**Arabidopsis thaliana At3g55600 (At3g55600)**

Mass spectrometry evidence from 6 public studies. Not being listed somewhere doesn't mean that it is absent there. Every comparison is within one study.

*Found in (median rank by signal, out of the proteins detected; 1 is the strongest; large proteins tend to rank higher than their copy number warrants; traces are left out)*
- seedling [rank 3300 of 5000 (1 study)]
- seed [rank 4300 of 7800 (1 study)]
- whole plant [rank 5000 of 10000 (1 study)]

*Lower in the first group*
- 72 h white light vs 0 h (etiolated) — whole seedlings of Arabidopsis thaliana Col-0 grown 3 days in the dark — 2.2-fold (n=3)
- carbon starvation vs control with carbon, in atg8 nine-gene mutant — Arabidopsis thaliana plants — 2.7-fold (n=4)

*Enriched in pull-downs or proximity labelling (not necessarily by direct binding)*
- CASP1-TurboID vs cytosolic TurboID — streptavidin pull-downs from roots of Arabidopsis thaliana seedlings fed biotin — 11-fold (n=3)
- CASP1-TurboID vs plasma membrane TurboID (SYP122) — streptavidin pull-downs from roots of Arabidopsis thaliana seedlings fed biotin — 16-fold (n=3)

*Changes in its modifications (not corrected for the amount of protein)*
- S104 phosphorylation (AT3G55600): phosphate vs phosphate-starved — Arabidopsis thaliana suspension cell cultures — 3-fold lower (n=4)
- S104 phosphorylation (AT3G55600): phosphate vs phosphite — Arabidopsis thaliana suspension cell cultures — 2.5-fold lower (n=3)
- S107 phosphorylation (AT3G55600): phosphate vs phosphate-starved — Arabidopsis thaliana suspension cell cultures — 2.5-fold lower (n=4)